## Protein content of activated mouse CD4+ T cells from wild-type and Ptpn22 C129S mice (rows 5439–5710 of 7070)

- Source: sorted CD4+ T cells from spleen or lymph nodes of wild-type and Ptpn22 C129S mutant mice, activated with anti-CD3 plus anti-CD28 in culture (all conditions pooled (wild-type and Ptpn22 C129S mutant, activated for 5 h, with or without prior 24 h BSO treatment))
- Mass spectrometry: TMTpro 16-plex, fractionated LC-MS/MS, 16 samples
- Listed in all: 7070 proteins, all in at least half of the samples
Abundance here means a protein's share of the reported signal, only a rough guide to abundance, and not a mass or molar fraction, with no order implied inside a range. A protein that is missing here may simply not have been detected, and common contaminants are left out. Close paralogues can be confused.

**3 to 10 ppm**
- RIKEN cDNA 2700097O09 gene (2700097O09Rik) [Q6PGK3]
- ATP-binding cassette sub-family B member 10, mitochondrial (Abcb10) [Q9JI39]
- ATP-binding cassette sub-family C member 3 (Abcc3) [B2RX12]
- Broad substrate specificity ATP-binding cassette transporter ABCG2 (Abcg2) [Q7TMS5]
- Ankyrin repeat- and BTB/POZ domain-containing protein 3 (Abtb3) [Q6GQW0]
- Actin-related protein 6 (Actr6) [Q9D864]
- Activity-dependent neuroprotector homeobox protein 2 (Adnp2) [Q8CHC8]
- AF4/FMR2 family member 4 (Aff4) [Q9ESC8]
- Arf-GAP with GTPase, ANK repeat and PH domain-containing protein 3 (Agap3) [Q8VHH5]
- Angiogenic factor with G patch and FHA domains 1 (Aggf1) [Q7TN31]
- 1-acyl-sn-glycerol-3-phosphate acyltransferase epsilon (Agpat5) [Q9D1E8]
- Adenylate kinase isoenzyme 6 (Ak6) [Q8VCP8]
- Activating molecule in BECN1-regulated autophagy protein 1 (Ambra1) [A2AH22]
- Alpha-amylase 1 (Amy1) [P00687]
- Ankyrin repeat domain 50 (Ankrd50) [F7BE84]
- Anthrax toxin receptor 2 (Antxr2) [Q6DFX2]
- Annexin A3 (Anxa3) [O35639]
- AP-3 complex subunit mu-2 (Ap3m2) [Q8R2R9]
- AP-5 complex subunit zeta-1 (Ap5z1) [Q3U829]
- Apolipoprotein B receptor (Apobr) [Q8VBT6]
- Aquaporin-1 (Aqp1) [Q02013]
- Rho GTPase-activating protein 10 (Arhgap10) [Q6Y5D8]
- ADP-ribosylation factor-like protein 3 (Arl3) [Q9WUL7]
- ADP-ribosylation factor-like protein 6-interacting protein 6 (Arl6ip6) [Q8BH07]
- Armadillo repeat-containing protein 7 (Armc7) [Q3UJZ3]
- Ecto-ADP-ribosyltransferase 4 (Art4) [Q9CRA0]
- Serine/threonine-protein kinase ATR (Atr) [Q9JKK8]
- Beta-1,3-glucosyltransferase (B3glct) [Q8BHT6]
- BAR/IMD domain-containing adapter protein 2 (Baiap2) [Q8BKX1]
- B-cell CLL/lymphoma 9-like protein (Bcl9l) [Q67FY2]
- BH3-interacting domain death agonist (Bid) [P70444]
- Biogenesis of lysosome-related organelles complex 1 subunit 4 (Bloc1s4) [Q8VED2]
- BolA-like protein 1 (Bola1) [Q9D8S9]
- C2 domain-containing protein 3 (C2cd3) [Q52KB6]
- Complement C4-B (C4b) [P01029]
- Caveolae-associated protein 2 (Cavin2) [Q63918]
- T-cell-specific surface glycoprotein CD28 (Cd28) [P31041]
- Platelet glycoprotein 4 (Cd36) [Q08857]
- CD63 antigen (Cd63) [P41731]
- B-cell differentiation antigen CD72 (Cd72) [P21855]
- Ubiquitin-conjugating enzyme E2 R1 (Cdc34) [Q8CFI2]
- Centrosomal protein of 55 kDa (Cep55) [Q8BT07]
- Centrosomal protein of 63 kDa (Cep63) [Q3UPP8]
- Properdin (Cfp) [P11680]
- Calcium and integrin-binding protein 1 (Cib1) [Q9Z0F4]
- Citron Rho-interacting kinase (Cit) [P49025]
- CLK4-associating serine/arginine rich protein (Clasrp) [Q8CFC7]
- Cordon-bleu protein-like 1 (Cobll1) [Q3UMF0]
- Collagen alpha-1(IV) chain (Col4a1) [P02463]
- COMM domain-containing protein 4 (Commd4) [Q9CQ02]
- Cytochrome c oxidase assembly protein COX16 homolog, mitochondrial (Cox16) [Q9CR63]
- Carboxypeptidase Q (Cpq) [Q9WVJ3]
- Protein disulfide isomerase Creld1 (Creld1) [Q91XD7]
- Quinone oxidoreductase (Cryz) [P47199]
- Carboxy-terminal domain RNA polymerase II polypeptide A small phosphatase 1 (Ctdsp1) [P58466]
- Pro-cathepsin H (Ctsh) [P49935]
- Cytoplasmic tRNA 2-thiolation protein 1 (Ctu1) [Q99J10]
- Cytohesin-2 (Cyth2) [P63034]
- Cytohesin-3 (Cyth3) [O08967]
- Death-associated protein-like 1 (Dapl1) [Q9D757]
- DDB1- and CUL4-associated factor 5 (Dcaf5) [Q80T85]
- Dynactin subunit 6 (Dctn6) [Q9WUB4]
- ATP-dependent RNA helicase DDX3Y (Ddx3y) [Q62095]
- DENN domain-containing protein 1A (Dennd1a) [Q8K382]
- Diacylglycerol O-acyltransferase 1 (Dgat1) [Q9Z2A7]
- Diacylglycerol kinase delta (Dgkd) [E9PUQ8]
- Dehydrogenase/reductase SDR family member 13 (Dhrs13) [Q5SS80]
- ATP-dependent RNA helicase DHX58 (Dhx58) [Q99J87]
- Divergent protein kinase domain 2A (Dipk2a) [Q3USZ8]
- Disks large homolog 3 (Dlg3) [P70175]
- DnaJ homolog subfamily C member 17 (Dnajc17) [Q91WT4]
- Docking protein 3 (Dok3) [Q9QZK7]
- Histone-lysine N-methyltransferase, H3 lysine-79 specific (Dot1l) [Q6XZL8]
- DNA damage-regulated autophagy modulator protein 2 (Dram2) [Q9CR48]
- Dual specificity protein phosphatase 23 (Dusp23) [Q6NT99]
- Endonuclease G, mitochondrial (Endog) [O08600]
- Ectonucleoside triphosphate diphosphohydrolase 6 (Entpd6) [Q3U0P5]
- EPM2A-interacting protein 1 (Epm2aip1) [Q8VEH5]
- DNA excision repair protein ERCC-5 (Ercc5) [P35689]
- 40-kDa huntingtin-associated protein (F8a1) [Q00558]
- Constitutive coactivator of PPAR-gamma-like protein 2 (Fam120c) [Q8C3F2]
- Protein FAM177A1 (Fam177a1) [Q8BR63]
- Fanconi anemia group I protein homolog (Fanci) [Q8K368]
- F-box only protein 11 (Fbxo11) [Q7TPD1]
- Adrenodoxin, mitochondrial (Fdx1) [P46656]
- FLYWCH-type zinc finger-containing protein 1 (Flywch1) [Q8CI03]
- tRNA (cytidine(32)/guanosine(34)-2'-O)-methyltransferase (Ftsj1) [Q8CBC7]
- Glucose-6-phosphatase 3 (G6pc3) [Q6NSQ9]
- Lysophospholipase D GDPD1 (Gdpd1) [Q9CRY7]
- Glutathione hydrolase 1 proenzyme (Ggt1) [Q60928]
- PDZ domain-containing protein GIPC1 (Gipc1) [Q9Z0G0]
- Golgi phosphoprotein 3-like (Golph3l) [Q8R088]
- Vesicle transport protein GOT1B (Golt1b) [Q9CR60]
- Glycerophosphocholine phosphodiesterase GPCPD1 (Gpcpd1) [Q8C0L9]
- GPN-loop GTPase 3 (Gpn3) [Q9D3W4]
- Probable G-protein coupled receptor 132 (Gpr132) [Q9Z282]
- Gasdermin-A (Gsdma/Gsdma2) [Q9EST1]
- Glutathione S-transferase Mu 5 (Gstm5) [P48774]
- Glucoside xylosyltransferase 1 (Gxylt1/Gxylt2) [Q3UHH8]
- Glycophorin-C (Gypc) [Q78HU7]
- Host cell factor 2 (Hcfc2) [Q9D968]
- Histone deacetylase 7 (Hdac7) [Q8C2B3]
- 5'-deoxynucleotidase HDDC2 (Hddc2) [Q3SXD3]
- BLOC-2 complex member HPS6 (Hps6) [Q8BLY7]
- Heat shock 70 kDa protein 13 (Hspa13) [Q8BM72]
- Centriolar and ciliogenesis-associated protein HYLS1 (Hyls1) [Q9CXX0]
- Inhibitor of Bruton tyrosine kinase (Ibtk) [Q6ZPR6]
- Interferon-activable protein 205-B (Ifi205b) [Q08619]
- Interferon-induced protein with tetratricopeptide repeats 2 (Ifit2) [Q64112]
- Interferon-related developmental regulator 2 (Ifrd2) [Q9D8U0]
- Ig delta chain C region secreted form (Ighd) [P01881]
- Zinc finger protein Eos (Ikzf4) [Q8C208]
- L-amino-acid oxidase (Il4i1) [O09046]
- Interleukin-6 receptor subunit alpha (Il6ra) [P22272]
- Interferon regulatory factor 1 (Irf1) [P15314]
- Integrin alpha-X (Itgax) [Q9QXH4]
- Protein ITPRID2 (Itprid2) [Q922B9]
- Influenza virus NS1A-binding protein homolog (Ivns1abp) [Q920Q8]
- Jupiter microtubule associated homolog 1 (Jpt1) [P97825]
- Cysteine-rich protein 2-binding protein (Kat14) [Q8CID0]
- Kelch repeat and BTB domain-containing protein 2 (Kbtbd2) [G3X9X1]
- Kelch repeat and BTB domain-containing protein 4 (Kbtbd4) [Q8R179]
- Intermediate conductance calcium-activated potassium channel protein 4 (Kcnn4) [O89109]
- Lysine-specific demethylase 4C (Kdm4c) [Q8VCD7]
- Kelch-like protein 11 (Klhl11) [Q8CE33]
- Killer cell lectin-like receptor 3 (Klra3/Klra8) [Q64329]
- Lysine-rich nucleolar protein 1 (Knop1) [Q9Z2Q2]
- Neural cell adhesion molecule L1 (L1cam) [P11627]
- Low density lipoprotein receptor adapter protein 1 (Ldlrap1) [Q8C142]
- Lck-interacting transmembrane adapter 1 (Lime1) [Q9EQR5]
- Serine/threonine-protein kinase LMTK2 (Lmtk2) [Q3TYD6]
- Lysophospholipid acyltransferase LPCAT4 (Lpcat4) [Q6NVG1]
- Ligand-dependent nuclear receptor-interacting factor 1 (Lrif1) [Q8CDD9]
- Leucine-rich repeat-containing protein 1 (Lrrc1) [Q80VQ1]
- Leucine-rich repeat and coiled-coil domain-containing protein 1 (Lrrcc1) [Q69ZB0]
- E3 ubiquitin-protein ligase LRSAM1 (Lrsam1) [Q80ZI6]
- Protein LSM14 homolog B (Lsm14b) [Q8CGC4]
- Lymphocyte antigen 6C2 (Ly6c2) [P0CW03]
- Mitogen-activated protein kinase kinase kinase kinase 5 (Map4k5) [Q8BPM2]
- Microtubule-associated serine/threonine-protein kinase 2 (Mast2) [Q60592]
- Methylmalonyl-CoA epimerase, mitochondrial (Mcee) [Q9D1I5]
- MTOR-associated protein MEAK7 (Meak7) [Q8K0P3]
- Mediator of RNA polymerase II transcription subunit 10 (Med10) [Q9CXU0]
- 12S rRNA N(4)-cytidine methyltransferase METTL15 (Mettl15) [Q9DCL4]
- Methylated-DNA--protein-cysteine methyltransferase (Mgmt) [P26187]
- Ubiquitin carboxyl-terminal hydrolase MINDY-1 (Mindy1) [Q76LS9]
- MAGUK p55 subfamily member 7 (Mpp7) [Q8BVD5]
- Metallophosphoesterase 1 (Mppe1) [Q80XL7]
- Large ribosomal subunit protein mL42 (Mrpl42) [Q9CPV3]
- MSL complex subunit 3 (Msl3) [Q9WVG9]
- Mitochondrial ribosome-associated GTPase 1 (Mtg1) [Q8R2R6]
- Myotrophin (Mtpn) [P62774]
- Myc proto-oncogene protein (Myc) [P01108]
- Myosin light chain kinase, smooth muscle (Mylk) [Q6PDN3]
- Condensin-2 complex subunit G2 (Ncapg2) [Q6DFV1]
- Nuclear receptor coactivator 1 (Ncoa1) [P70365]
- Endonuclease 8-like 1 (Neil1) [Q8K4Q6]
- Endonuclease 8-like 2 (Neil2) [Q6R2P8]
- NF-kappa-B inhibitor delta (Nfkbid) [Q2TB02]
- NKAP domain containing 1 (Nkapd1) [E9PUQ3]
- Nucleobindin-2 (Nucb2) [P81117]
- NAD(P)H pyrophosphatase NUDT13, mitochondrial (Nudt13) [Q8JZU0]
- Bis(5'-nucleosyl)-tetraphosphatase [asymmetrical] (Nudt2) [P56380]
- Diphosphoinositol polyphosphate phosphohydrolase 2 (Nudt4) [Q8R2U6]
- Origin recognition complex subunit 1 (Orc1) [Q9Z1N2]
- Protein-L-isoaspartate O-methyltransferase domain-containing protein 1 (Pcmtd1) [P59913]
- Programmed cell death protein 2 (Pdcd2) [P46718]
- Peptide deformylase, mitochondrial (Pdf) [S4R2K0]
- Prefoldin subunit 4 (Pfdn4) [Q3UWL8]
- Membrane-associated phosphatidylinositol transfer protein 2 (Pitpnm2) [Q6ZPQ6]
- Lysosomal phospholipase A and acyltransferase (Pla2g15) [Q8VEB4]
- Protein O-glucosyltransferase 2 (Poglut2) [Q9JHP7]
- DNA polymerase subunit gamma-2 (Polg2) [Q9QZM2]
- Protection of telomeres protein 1 (Pot1) [Q91WC1]
- Serine/threonine-protein phosphatase 2B catalytic subunit gamma isoform (Ppp3cc) [P48455]
- Calcineurin subunit B type 1 (Ppp3r1) [Q63810]
- Prolyl endopeptidase-like (Prepl) [Q8C167]
- Protein kinase C iota type (Prkci) [Q62074]
- Protein arginine N-methyltransferase 7 (Prmt7) [Q922X9]
- Proteasome assembly chaperone 3 (Psmg3) [Q9CZH3]
- Proline-serine-threonine phosphatase-interacting protein 2 (Pstpip2) [Q99M15]
- Prostaglandin reductase 1 (Ptgr1) [Q91YR9]
- Tyrosine-protein phosphatase non-receptor type 9 (Ptpn9) [O35239]
- Uncharacterized protein C3orf38 homolog (Q3TTL0)
- UPF0711 protein C18orf21 homolog (Q5XFZ0)
- Coiled-coil domain-containing protein R3HCC1L (R3hcc1l) [Q8BJM3]
- Ras-related protein Rab-31 (Rab31) [Q921E2]
- Guanine nucleotide exchange factor MSS4 (Rabif) [Q91X96]
- Ran-binding protein 9 (Ranbp9) [P69566]
- RAS guanyl-releasing protein 1 (Rasgrp1) [Q9Z1S3]
- Rabenosyn-5 (Rbsn) [Q80Y56]
- Receptor expression-enhancing protein 3 (Reep3) [Q99KK1]
- Reticulophagy regulator 2 (Retreg2) [Q6NS82]
- RILP-like protein 2 (Rilpl2) [Q99LE1]
- E3 ubiquitin-protein ligase RNF126 (Rnf126) [Q91YL2]
- E3 ubiquitin-protein ligase RNF13 (Rnf13) [O54965]
- E3 ubiquitin-protein ligase RNF169 (Rnf169) [E9Q7F2]
- Probable ribosome biogenesis protein RLP24 (Rsl24d1) [Q99L28]
- Protein CBFA2T1 (Runx1t1/Cbfa2t3/Cbfa2t2) [Q61909]
- Sterile alpha motif domain-containing protein 1 (Samd1) [D3YXK1]
- Sex comb on midleg-like protein 4 (Scml4) [Q80VG1]
- Protein SCO2 homolog, mitochondrial (Sco2) [Q8VCL2]
- Histone-lysine N-methyltransferase SETD7 (Setd7) [Q8VHL1]
- Shiftless antiviral inhibitor of ribosomal frameshifting protein homolog (Shfl) [Q8CAK3]
- SIN3-HDAC complex-associated factor (Sinhcaf) [Q8C8M1]
- Neutral amino acid transporter B(0) (Slc1a5) [P51912]
- Solute carrier family 25 member 45 (Slc25a45) [Q8CFJ7]
- Sodium-coupled neutral amino acid symporter 2 (Slc38a2) [Q8CFE6]
- Anion exchange protein 2 (Slc4a2) [P13808]
- Schlafen family member 2 (Slfn2) [Q9Z0I6]
- Survival motor neuron protein (Smn1) [P97801]
- U11/U12 small nuclear ribonucleoprotein 48 kDa protein (Snrnp48) [Q9D361]
- Small nuclear ribonucleoprotein E (Snrpe) [P62305]
- Sphingosine kinase 2 (Sphk2) [Q9JIA7]
- Protein phosphatase Slingshot homolog 3 (Ssh3) [Q8K330]
- StAR-related lipid transfer protein 4 (Stard4) [Q99JV5]
- Metalloreductase STEAP3 (Steap3) [Q8CI59]
- Serine/threonine-protein kinase 38-like (Stk38l) [Q7TSE6]
- STAGA complex 65 subunit gamma (Supt7l) [Q9CZV5]
- Synaptotagmin-like protein 2 (Sytl2) [Q99N50]
- TGF-beta-activated kinase 1 and MAP3K7-binding protein 2 (Tab2) [Q99K90]
- TATA box-binding protein-associated factor RNA polymerase I subunit B (Taf1b) [P97358]
- Transport and Golgi organization protein 6 homolog (Tango6) [Q8C3S2]
- Serine/threonine-protein kinase TAO1 (Taok1) [Q5F2E8]
- Transforming growth factor beta regulator 1 (Tbrg1) [Q3UB74]
- Transcription elongation factor, mitochondrial (Tefm) [Q5SSK3]
- Telomere length regulation protein TEL2 homolog (Telo2) [Q9DC40]
- Poly(A) RNA polymerase GLD2 (Tent2) [Q91YI6]
- Transforming growth factor-beta-induced protein ig-h3 (Tgfbi) [P82198]
- L-threonine aldolase (Tha1) [Q6XPS7]
- Thrombospondin-4 (Thbs4) [Q9Z1T2]
- Protein THEMIS2 (Themis2) [Q91YX0]
- Threonine synthase-like 1 (Thnsl1) [Q8BH55]
- TM2 domain-containing protein 3 (Tm2d3) [Q8BJ83]
- Delta(14)-sterol reductase TM7SF2 (Tm7sf2) [Q71KT5]
- Transmembrane protein 168 (Tmem168) [Q91VX9]
- Transmembrane protein 65 (Tmem65) [Q4VAE3]
- Tumor necrosis factor alpha-induced protein 8 (Tnfaip8) [Q921Z5]
- Tumor necrosis factor receptor superfamily, member 25 (Tnfrsf25) [B1AWN9]
- Mitochondrial import receptor subunit TOM40B (Tomm40l) [Q9CZR3]
- DNA topoisomerase 2-binding protein 1 (Topbp1) [Q6ZQF0]
- TraB domain-containing protein (Trabd) [Q99JY4]
- E3 ubiquitin ligase TRAF3IP2 (Traf3ip2) [Q8N7N6]
- tRNA-splicing endonuclease subunit Sen34 (Tsen34) [Q8BMZ5]
- Gamma-tubulin complex component 5 (Tubgcp5) [Q8BKN5]
- S-adenosyl-L-methionine-dependent tRNA 4-demethylwyosine synthase TYW1 (Tyw1) [Q8BJM7]
- UDP-N-acetylhexosamine pyrophosphorylase (Uap1) [Q91YN5]
- Ubiquitin-like protein 3 (Ubl3) [Q9Z2M6]
- Vesicle-associated membrane protein 5 (Vamp5) [Q9Z2P8]
- Vacuolar protein sorting-associated protein 37A (Vps37a) [Q8CHS8]
- WD repeat-containing protein 13 (Wdr13) [Q91V09]
- WD repeat-containing protein 41 (Wdr41) [Q3UDP0]
- WD repeat-containing protein 53 (Wdr53) [Q9DB94]
- Telomerase Cajal body protein 1 (Wrap53) [Q8VC51]
- Bifunctional 3'-5' exonuclease/ATP-dependent helicase WRN (Wrn) [O09053]
- DNA repair protein complementing XP-A cells homolog (Xpa) [Q64267]
- Zinc finger and BTB domain-containing protein 17 (Zbtb17) [Q60821]
- Transcriptional regulator Kaiso (Zbtb33) [Q8BN78]
- Zinc finger and BTB domain-containing protein 7A (Zbtb7a) [O88939]
- Palmitoyltransferase ZDHHC17 (Zdhhc17) [Q80TN5]
- Palmitoyltransferase ZDHHC5 (Zdhhc5) [Q8VDZ4]
- AN1-type zinc finger protein 6 (Zfand6) [Q9DCH6]
- mRNA decay activator protein ZFP36 (Zfp36) [P22893]
- Protrudin (Zfyve27) [Q3TXX3]
- Zinc finger matrin-type protein 1 (Zmat1) [Q3V0C1]
- Zinc finger MIZ domain-containing protein 1 (Zmiz1) [Q6P1E1]
- Zinc finger protein 24 (Znf24) [Q91VN1]
- Zinc finger protein 276 (Znf276) [Q8CE64]
- Zinc finger protein 335 (Znf335) [A2A5K6]
- Zinc finger protein 511 (Znf511) [Q6P0X2]
- Zinc finger protein 787 (Znf787) [Q8BIF9]
- Zinc-regulated GTPase metalloprotein activator 1 (Zng1) [Q8VEH6]